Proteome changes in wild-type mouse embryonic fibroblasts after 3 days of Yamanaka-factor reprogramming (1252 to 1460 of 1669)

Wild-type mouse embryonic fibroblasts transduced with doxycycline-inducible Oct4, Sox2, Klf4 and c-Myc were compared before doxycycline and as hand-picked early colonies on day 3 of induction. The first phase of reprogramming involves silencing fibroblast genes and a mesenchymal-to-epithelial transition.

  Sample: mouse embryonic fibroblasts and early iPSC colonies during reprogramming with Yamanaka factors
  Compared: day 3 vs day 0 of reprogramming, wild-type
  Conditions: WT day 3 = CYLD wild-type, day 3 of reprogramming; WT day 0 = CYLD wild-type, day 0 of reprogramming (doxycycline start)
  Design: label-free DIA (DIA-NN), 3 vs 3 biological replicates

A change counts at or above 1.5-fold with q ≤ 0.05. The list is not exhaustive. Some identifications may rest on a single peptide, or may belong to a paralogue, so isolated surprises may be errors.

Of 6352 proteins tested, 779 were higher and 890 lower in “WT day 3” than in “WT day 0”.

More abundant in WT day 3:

| gene | protein name | factor | same direction in |
| --- | --- | --- | --- |
| Wrnip1 | ATPase WRNIP1 | 1.6× | 3/3 |
| Znf622 | Cytoplasmic 60S subunit biogenesis factor ZNF622 | 1.6× | 3/3 |
| Pold2 | DNA polymerase delta subunit 2 | 1.6× | 3/3 |
| Wasf1 | Actin-binding protein WASF1 | 1.6× | 3/3 |
| Ddx27 | Probable ATP-dependent RNA helicase DDX27 | 1.6× | 3/3 |
| Dicer1 | Endoribonuclease Dicer | 1.6× | 3/3 |
| Maip1 | m-AAA protease-interacting protein 1, mitochondrial | 1.6× | 3/3 |
| Kdm1a | Lysine-specific histone demethylase 1A | 1.6× | 3/3 |
| Wdr3 | WD repeat-containing protein 3 | 1.6× | 3/3 |
| Asl | Argininosuccinate lyase | 1.6× | 3/3 |
| Necap2 | Adaptin ear-binding coat-associated protein 2 | 1.6× | 3/3 |
| Nfs1 | Cysteine desulfurase | 1.6× | 3/3 |
| Mrpl46 | Large ribosomal subunit protein mL46 | 1.6× | 3/3 |
| Nck2 | Cytoplasmic protein NCK2 | 1.6× | 3/3 |
| Msto1 | Protein misato homolog 1 | 1.6× | 3/3 |
| Naa25 | N-alpha-acetyltransferase 25, NatB auxiliary subunit | 1.6× | 3/3 |
| Ash2l | Set1/Ash2 histone methyltransferase complex subunit ASH2 | 1.6× | 3/3 |
| Prpf31 | U4/U6 small nuclear ribonucleoprotein Prp31 | 1.6× | 3/3 |
| Wdr12 | Ribosome biogenesis protein WDR12 | 1.6× | 3/3 |
| Wdhd1 | WD repeat and HMG-box DNA-binding protein 1 | 1.6× | 3/3 |
| Nosip | Nitric oxide synthase-interacting protein | 1.6× | 3/3 |
| Ftsj3 | pre-rRNA 2'-O-ribose RNA methyltransferase FTSJ3 | 1.6× | 3/3 |
| Pik3r1 | Phosphatidylinositol 3-kinase regulatory subunit alpha | 1.6× | 3/3 |
| Gnl2 | Nucleolar GTP-binding protein 2 | 1.6× | 3/3 |
| Map2k3 | Dual specificity mitogen-activated protein kinase kinase 3 | 1.6× | 3/3 |
| Polr3a | DNA-directed RNA polymerase subunit | 1.6× | 3/3 |
| Phb1 | Prohibitin 1 | 1.6× | 3/3 |
| Hltf | Helicase-like transcription factor | 1.6× | 3/3 |
| Rps4x | Small ribosomal subunit protein eS4 | 1.6× | 3/3 |
| Spout1 | 28S rRNA (uridine-N(3))-methyltransferase | 1.6× | 3/3 |
| Ctbp2 | C-terminal-binding protein 2 | 1.6× | 3/3 |
| Timm44 | Mitochondrial import inner membrane translocase subunit TIM44 | 1.6× | 3/3 |
| Ruvbl1 | RuvB-like 1 | 1.6× | 3/3 |
| Tnpo1 | Transportin-1 | 1.6× | 3/3 |
| Paics | Bifunctional phosphoribosylaminoimidazole carboxylase/phosphoribosylaminoimidazole succinocarboxamide synthetase | 1.6× | 3/3 |
| Hspd1 | 60 kDa heat shock protein, mitochondrial | 1.6× | 3/3 |
| Gne | Bifunctional UDP-N-acetylglucosamine 2-epimerase/N-acetylmannosamine kinase | 1.6× | 3/3 |
| Rrp9 | U3 small nucleolar RNA-interacting protein 2 | 1.6× | 3/3 |
| Aftph | Aftiphilin | 1.6× | 3/3 |
| Thumpd1 | THUMP domain-containing protein 1 | 1.6× | 3/3 |
| Nifk | MKI67 FHA domain-interacting nucleolar phosphoprotein | 1.6× | 3/3 |
| Lgals9 | Galectin-9 | 1.6× | 3/3 |
| Chmp2a | Charged multivesicular body protein 2a | 1.6× | 3/3 |
| Utp6 | U3 small nucleolar RNA-associated protein 6 homolog | 1.6× | 3/3 |
| Ncapd2 | Condensin complex subunit 1 | 1.6× | 3/3 |
| Baz2a | Bromodomain adjacent to zinc finger domain protein 2A | 1.6× | 3/3 |
| Crnkl1 | Crooked neck-like protein 1 | 1.6× | 3/3 |
| Klf16 | Krueppel-like factor 16 | 1.6× | 3/3 |
| Ptcd1 | Pentatricopeptide repeat-containing protein 1, mitochondrial | 1.6× | 3/3 |
| Nampt | Nicotinamide phosphoribosyltransferase | 1.6× | 3/3 |
| Srbd1 | S1 RNA-binding domain-containing protein 1 | 1.6× | 3/3 |
| Vps50 | Syndetin | 1.6× | 3/3 |
| Wdr74 | WD repeat-containing protein 74 | 1.6× | 3/3 |
| Cct4 | T-complex protein 1 subunit delta | 1.6× | 3/3 |
| Thap11 | THAP domain-containing protein 11 | 1.6× | 3/3 |
| Rtf2 | Replication termination factor 2 | 1.6× | 3/3 |
| Utp15 | U3 small nucleolar RNA-associated protein 15 homolog | 1.6× | 3/3 |
| Tcof1 | Treacle protein | 1.6× | 3/3 |
| Helb | DNA helicase B | 1.6× | 3/3 |
| Abcf2 | ATP-binding cassette sub-family F member 2 | 1.6× | 3/3 |
| Luc7l3 | Luc7-like protein 3 | 1.6× | 3/3 |
| Rere | Arginine-glutamic acid dipeptide repeats protein | 1.6× | 3/3 |
| Polr2c | DNA-directed RNA polymerase II subunit RPB3 | 1.6× | 3/3 |
| Atp11c | Phospholipid-transporting ATPase 11C | 1.6× | 3/3 |
| Exosc6 | Exosome complex component MTR3 | 1.6× | 3/3 |
| Rbm19 | Probable RNA-binding protein 19 | 1.6× | 3/3 |
| Ank3 | Ankyrin-3 | 1.6× | 3/3 |
| Me2 | NAD-dependent malic enzyme, mitochondrial | 1.6× | 3/3 |
| Fam114a2 | Protein FAM114A2 | 1.6× | 3/3 |
| Cpsf2 | Cleavage and polyadenylation specificity factor subunit 2 | 1.6× | 3/3 |
| Nrdc | Nardilysin | 1.6× | 3/3 |
| Npm1 | Nucleophosmin | 1.6× | 3/3 |
| Cwc22 | Pre-mRNA-splicing factor CWC22 homolog | 1.6× | 3/3 |
| Ctr9 | RNA polymerase-associated protein CTR9 homolog | 1.6× | 3/3 |
| Wdr26 | WD repeat-containing protein 26 | 1.6× | 3/3 |
| Slc3a2 | Amino acid transporter heavy chain SLC3A2 | 1.6× | 3/3 |
| Urb2 | URB2 ribosome biogenesis 2 homolog (S. cerevisiae) | 1.6× | 3/3 |
| Ckb | Creatine kinase B-type | 1.6× | 3/3 |
| Abcf1 | ATP-binding cassette sub-family F member 1 | 1.6× | 3/3 |
| Psmc5 | 26S proteasome regulatory subunit 8 | 1.6× | 3/3 |
| Abhd5 | 1-acylglycerol-3-phosphate O-acyltransferase ABHD5 | 1.6× | 3/3 |
| Wdr4 | tRNA (guanine-N(7)-)-methyltransferase non-catalytic subunit WDR4 | 1.6× | 3/3 |
| Psmb4 | Proteasome subunit beta type-4 | 1.6× | 3/3 |
| Fcf1 | rRNA-processing protein FCF1 homolog | 1.6× | 3/3 |
| Gtpbp4 | GTP-binding protein 4 | 1.6× | 3/3 |
| Chd1l | Chromodomain-helicase-DNA-binding protein 1-like | 1.6× | 3/3 |
| Rfc4 | Replication factor C subunit 4 | 1.6× | 3/3 |
| Exosc1 | Exosome complex component CSL4 | 1.5× | 3/3 |
| Btaf1 | B-TFIID TATA-box-binding protein-associated factor 1 | 1.5× | 3/3 |
| Bms1 | BMS1 homolog, ribosome assembly protein (Yeast) | 1.5× | 3/3 |
| Dpysl2 | Dihydropyrimidinase-related protein 2 | 1.5× | 3/3 |
| Imp3 | U3 small nucleolar ribonucleoprotein protein IMP3 | 1.5× | 3/3 |
| Ckm/Ckb | Creatine kinase M-type | 1.5× | 3/3 |
| Bud31 | Protein BUD31 homolog | 1.5× | 3/3 |
| Ppip5k2 | Inositol hexakisphosphate and diphosphoinositol-pentakisphosphate kinase 2 | 1.5× | 3/3 |
| Usp4 | Ubiquitin carboxyl-terminal hydrolase 4 | 1.5× | 3/3 |
| Ppp6c | Serine/threonine-protein phosphatase 6 catalytic subunit | 1.5× | 3/3 |
| Cul2 | Cullin-2 | 1.5× | 3/3 |
| Wdr77 | Methylosome protein WDR77 | 1.5× | 3/3 |
| Nvl | Nuclear valosin-containing protein-like | 1.5× | 3/3 |
| Dcaf7 | DDB1- and CUL4-associated factor 7 | 1.5× | 3/3 |
| Lig1 | DNA ligase 1 | 1.5× | 3/3 |
| Iars1 | Isoleucine--tRNA ligase, cytoplasmic | 1.5× | 3/3 |
| Rfk | Riboflavin kinase | 1.5× | 3/3 |

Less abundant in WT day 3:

| gene | protein name | factor | same direction in |
| --- | --- | --- | --- |
| Prph/Vim | Peripherin | 2× | 3/3 |
| Prrc2b | Protein PRRC2B | 2× | 3/3 |
| Prrc2a | Protein PRRC2A | 2× | 3/3 |
| Tab2 | TGF-beta-activated kinase 1 and MAP3K7-binding protein 2 | 2× | 3/3 |
| Plxdc2 | Plexin domain-containing protein 2 | 2× | 3/3 |
| Cdh11 | Cadherin-11 | 2× | 3/3 |
| Ero1a | ERO1-like protein alpha | 2× | 3/3 |
| Papss2 | Bifunctional 3'-phosphoadenosine 5'-phosphosulfate synthase 2 | 2× | 3/3 |
| P4ha1 | Prolyl 4-hydroxylase subunit alpha-1 | 2× | 3/3 |
| Lemd2 | LEM domain-containing protein 2 | 2× | 3/3 |
| Phldb1 | Pleckstrin homology-like domain family B member 1 | 2× | 3/3 |
| Atp5mk | ATP synthase F(0) complex subunit k, mitochondrial | 1.9× | 3/3 |
| Ppp1r12a | Protein phosphatase 1 regulatory subunit 12A | 1.9× | 3/3 |
| Hectd3 | E3 ubiquitin-protein ligase HECTD3 | 1.9× | 3/3 |
| Twist2 | Twist-related protein 2 | 1.9× | 3/3 |
| Cop1 | E3 ubiquitin-protein ligase COP1 | 1.9× | 3/3 |
| Ctdnep1 | CTD nuclear envelope phosphatase 1 | 1.9× | 3/3 |
| Lmf2 | Lipase maturation factor 2 | 1.9× | 3/3 |
| Pdgfrb | Platelet-derived growth factor receptor beta | 1.9× | 3/3 |
| Q9CR55 | UPF0547 protein C16orf87 homolog | 1.9× | 3/3 |
| Septin5 | Septin-5 | 1.9× | 3/3 |
| Gnaq | Guanine nucleotide-binding protein G(q) subunit alpha | 1.9× | 3/3 |
| Amacr | Alpha-methylacyl-CoA racemase | 1.9× | 3/3 |
| Pdia6 | Protein disulfide-isomerase A6 | 1.9× | 3/3 |
| Pla2g4a | Cytosolic phospholipase A2 | 1.9× | 3/3 |
| Nnt | NAD(P) transhydrogenase, mitochondrial | 1.9× | 3/3 |
| Ppp3cb | Serine/threonine-protein phosphatase 2B catalytic subunit beta isoform | 1.9× | 3/3 |
| Srprb | Signal recognition particle receptor subunit beta | 1.9× | 3/3 |
| Ppp1r18 | Phostensin | 1.9× | 3/3 |
| Ston1 | Stonin-1 | 1.9× | 3/3 |
| Prdx5 | Peroxiredoxin-5, mitochondrial | 1.9× | 3/3 |
| Ptpn9 | Tyrosine-protein phosphatase non-receptor type 9 | 1.9× | 3/3 |
| Ssr3 | Translocon-associated protein subunit gamma | 1.9× | 3/3 |
| Hp1bp3 | Heterochromatin protein 1-binding protein 3 | 1.9× | 3/3 |
| Pxylp1 | 2-phosphoxylose phosphatase 1 | 1.9× | 3/3 |
| Psap | Prosaposin | 1.9× | 3/3 |
| Atp2b4 | Plasma membrane calcium-transporting ATPase 4 | 1.9× | 3/3 |
| Selenon | Selenoprotein N | 1.9× | 3/3 |
| Slc2a1 | Solute carrier family 2, facilitated glucose transporter member 1 | 1.9× | 3/3 |
| Samd4a | Protein Smaug homolog 1 | 1.9× | 3/3 |
| Srpra | Signal recognition particle receptor subunit alpha | 1.9× | 3/3 |
| Cttnbp2nl | CTTNBP2 N-terminal-like protein | 1.9× | 3/3 |
| Agpat3 | 1-acyl-sn-glycerol-3-phosphate acyltransferase gamma | 1.9× | 3/3 |
| Ndufb11 | NADH dehydrogenase [ubiquinone] 1 beta subcomplex subunit 11, mitochondrial | 1.9× | 3/3 |
| Trim56 | E3 ubiquitin-protein ligase TRIM56 | 1.9× | 3/3 |
| Emp2 | Epithelial membrane protein 2 | 1.9× | 3/3 |
| Fkbp9 | Peptidyl-prolyl cis-trans isomerase FKBP9 | 1.9× | 3/3 |
| Mideas | Mitotic deacetylase-associated SANT domain protein | 1.9× | 3/3 |
| Smarce1 | SWI/SNF-related matrix-associated actin-dependent regulator of chromatin subfamily E member 1 | 1.9× | 3/3 |
| Magee1 | Melanoma-associated antigen E1 | 1.9× | 3/3 |
| Dnajc3 | DnaJ homolog subfamily C member 3 | 1.9× | 3/3 |
| Znhit1 | Zinc finger HIT domain-containing protein 1 | 1.9× | 3/3 |
| Sptbn1 | Spectrin beta chain, non-erythrocytic 1 | 1.9× | 3/3 |
| Camk2d/Camk2g | Calcium/calmodulin-dependent protein kinase type II subunit delta | 1.9× | 3/3 |
| Vps37a | Vacuolar protein sorting-associated protein 37A | 1.9× | 3/3 |
| Rab12 | Ras-related protein Rab-12 | 1.9× | 3/3 |
| Plec | Plectin | 1.9× | 3/3 |
| Zfr | Zinc finger RNA-binding protein | 1.9× | 3/3 |
| Ephb3/Ephb4/Ephb2/… | Ephrin type-B receptor 3 | 1.9× | 3/3 |
| Fip1l1 | Pre-mRNA 3'-end-processing factor FIP1 | 1.9× | 3/3 |
| Mvp | Major vault protein | 1.9× | 3/3 |
| Atp5if1 | ATPase inhibitor, mitochondrial | 1.9× | 3/3 |
| Ptprk | Receptor-type tyrosine-protein phosphatase kappa | 1.9× | 3/3 |
| Stim2 | Stromal interaction molecule 2 | 1.9× | 3/3 |
| Ndufs8 | NADH dehydrogenase [ubiquinone] iron-sulfur protein 8, mitochondrial | 1.9× | 3/3 |
| Picalm | Phosphatidylinositol-binding clathrin assembly protein | 1.9× | 3/3 |
| Ehbp1l1 | EH domain-binding protein 1-like protein 1 | 1.9× | 3/3 |
| Lmna | Prelamin-A/C | 1.9× | 3/3 |
| Cmtr1 | Cap-specific mRNA (nucleoside-2'-O-)-methyltransferase 1 | 1.9× | 3/3 |
| Cemip2 | Cell surface hyaluronidase | 1.9× | 3/3 |
| Prrc1 | Protein PRRC1 | 1.9× | 3/3 |
| Rragc | Ras-related GTP-binding protein C | 1.9× | 3/3 |
| Cyld | Ubiquitin carboxyl-terminal hydrolase CYLD | 1.9× | 3/3 |
| Rab5b/Rab5a | Ras-related protein Rab-5B | 1.9× | 3/3 |
| Ndst1 | Bifunctional heparan sulfate N-deacetylase/N-sulfotransferase 1 | 1.9× | 3/3 |
| Gli3 | Transcriptional activator GLI3 | 1.9× | 3/3 |
| Clip2 | CAP-Gly domain-containing linker protein 2 | 1.9× | 3/3 |
| Cpsf4 | Cleavage and polyadenylation specificity factor subunit 4 | 1.8× | 3/3 |
| Lrrc8c | Volume-regulated anion channel subunit LRRC8C | 1.8× | 3/3 |
| Rab1b | Ras-related protein Rab-1B | 1.8× | 3/3 |
| Sestd1 | SEC14 domain and spectrin repeat-containing protein 1 | 1.8× | 3/3 |
| Ptdss2 | Phosphatidylserine synthase 2 | 1.8× | 3/3 |
| Stx17 | Syntaxin-17 | 1.8× | 3/3 |
| Jak1 | Tyrosine-protein kinase JAK1 | 1.8× | 3/3 |
| Rab21 | Ras-related protein Rab-21 | 1.8× | 3/3 |
| Ostf1 | Osteoclast-stimulating factor 1 | 1.8× | 3/3 |
| Rab18 | Ras-related protein Rab-18 | 1.8× | 3/3 |
| Ociad1 | OCIA domain-containing protein 1 | 1.8× | 3/3 |
| Tbl1x | F-box-like/WD repeat-containing protein TBL1X | 1.8× | 3/3 |
| Cavin1 | Caveolae-associated protein 1 | 1.8× | 3/3 |
| Zfhx3 | Zinc finger homeobox protein 3 | 1.8× | 3/3 |
| Fermt2 | Fermitin family homolog 2 | 1.8× | 3/3 |
| Alg2 | Alpha-1,3/1,6-mannosyltransferase ALG2 | 1.8× | 3/3 |
| Map7d1 | MAP7 domain-containing protein 1 | 1.8× | 3/3 |
| Atp5me | ATP synthase F(0) complex subunit e, mitochondrial | 1.8× | 3/3 |
| Cept1 | Choline/ethanolaminephosphotransferase 1 | 1.8× | 3/3 |
| Vdac3 | Non-selective voltage-gated ion channel VDAC3 | 1.8× | 3/3 |
| Sephs1 | Selenide, water dikinase 1 | 1.8× | 3/3 |
| P3h1 | Prolyl 3-hydroxylase 1 | 1.8× | 3/3 |
| Gfer | FAD-linked sulfhydryl oxidase ALR | 1.8× | 3/3 |
| Lnpk | Endoplasmic reticulum junction formation protein lunapark | 1.8× | 3/3 |
| Exo1 | Exonuclease 1 | 1.8× | 3/3 |
| Dcaf5 | DDB1- and CUL4-associated factor 5 | 1.8× | 3/3 |
| Clptm1l | Lipid scramblase CLPTM1L | 1.8× | 3/3 |
| Anln | Anillin | 1.8× | 3/3 |